== GPX1, Phospholipid hydroperoxide glutathione peroxidase 1, chloroplastic, Arabidopsis thaliana ==

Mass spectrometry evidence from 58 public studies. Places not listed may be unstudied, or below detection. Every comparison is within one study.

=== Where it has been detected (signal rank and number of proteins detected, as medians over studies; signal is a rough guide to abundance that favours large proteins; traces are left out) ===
rosette; #260 of 2500 (5 studies, 180 to 460)
seedling (Arabidopsis thaliana with Actinacidiphila bryophytorum); #310 of 2400 (1 study)
whole plant; #460 of 4600 (5 studies, 290 to 1600)
seedling (Arabidopsis thaliana with Actinacidiphila cocklensis); #350 of 2400 (1 study)
leaf trichomes; #260 of 940 (1 study)
shoot; #600 of 4400 (5 studies, 190 to 1800)
leaf; #440 of 2300 (16 studies, middle half 260 to 580)
seedling; #680 of 3800 (16 studies, middle half 450 to 950)
leaf epidermis; #850 of 3700 (1 study)
leaf epidermis (Arabidopsis thaliana with Fusarium graminearum); #880 of 3600 (1 study)
dry seed; #800 of 2800 (1 study)
root; #1300 of 5500 (4 studies, 1000 to 2900)
seed; #1700 of 7800 (1 study)
phyllosphere (Methylobacterium extorquens with Arabidopsis thaliana); #1000 of 2200 (1 study)

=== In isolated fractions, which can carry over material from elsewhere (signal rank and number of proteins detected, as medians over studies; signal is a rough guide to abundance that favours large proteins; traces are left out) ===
shoot, thylakoids; #270 of 2600 (1 study)
leaf, ammonium sulfate fraction; #300 of 1300 (1 study)
leaf, chloroplasts; #390 of 1400 (1 study)
chloroplasts; #1000 of 3700 (1 study)

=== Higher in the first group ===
24 h white light vs 0 h (etiolated) — whole seedlings of Arabidopsis thaliana Col-0 grown 3 days in the dark — 1.5-fold (n=3)
48 h white light vs 0 h (etiolated) — whole seedlings of Arabidopsis thaliana Col-0 grown 3 days in the dark — 2.2-fold (n=3)
72 h white light vs 0 h (etiolated) — whole seedlings of Arabidopsis thaliana Col-0 grown 3 days in the dark — 2.6-fold (n=3)
96 h white light vs 0 h (etiolated) — whole seedlings of Arabidopsis thaliana Col-0 grown 3 days in the dark — 2.9-fold (n=3)
heterozygous uS10c deletion vs wild type — 3-day-old Arabidopsis thaliana seedlings — 33-fold (n=3)

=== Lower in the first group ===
gun1-101 clpc1 double mutant (20 days) vs wild type (11 days) — seedlings of Arabidopsis thaliana Col-0 — 2.6-fold (n=3)
150 mM NaCl for 2 days vs untreated, in Col-0 — seedlings of Arabidopsis thaliana Col-0 — 2-fold (n=3)
lincomycin vs untreated, in Col-0 — 6-day-old Arabidopsis thaliana Col-0 seedlings — 6.6-fold (n=3)
lincomycin vs untreated, in gun1-102 mutant — 6-day-old Arabidopsis thaliana gun1-102 mutant seedlings — 3.4-fold (n=3)
proUBQ10::sfGFP-MfnG (OMY-producing) vs wild type — shoots of 14-day-old Arabidopsis thaliana seedlings grown on MS Gelzan plates — 2.7-fold (n=3)
nitrogen starvation vs control with nitrogen — Arabidopsis thaliana Col-0 plants — 2-fold (n=4)
nitrogen starvation vs control with nitrogen, in atg5 knockout — Arabidopsis thaliana plants — 2.7-fold (n=4)
nitrogen starvation vs control with nitrogen, in atg7 knockout — Arabidopsis thaliana plants — 2.6-fold (n=4)
nitrogen starvation vs control with nitrogen, in atg8 nine-gene mutant — Arabidopsis thaliana plants — 1.9-fold (n=4)

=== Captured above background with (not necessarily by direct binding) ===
MKK2-TurboID pull-down vs TurboID alone — streptavidin-enriched biotinylated proteins from aerial parts of estradiol-induced transgenic Arabidopsis thaliana plants — quantified only in MKK2-TurboID (n=3)
K48-linked tetraubiquitin pull-down vs monoubiquitin — pull-downs from leaves of four-week-old Arabidopsis thaliana plants 24 h after spraying with 0.5 mM salicylic acid — quantified only in K48 chains (n=3)
NFU1-GFP pull-down vs GFP alone — anti-GFP pull-downs from 14-day-old Arabidopsis thaliana seedlings — quantified only in NFU1-GFP (n=4)
RGA-TurboID pull-down vs GFP-TurboID control — streptavidin pull-downs from Arabidopsis thaliana seedlings expressing RGA-TurboID vs streptavidin pull-downs from Arabidopsis thaliana seedlings expressing GFP-TurboID — quantified only in RGA-TurboID (n=3)

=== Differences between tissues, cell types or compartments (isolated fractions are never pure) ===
purified trichomes vs trichome-depleted leaf — Arabidopsis thaliana — 2.6-fold lower (n=4)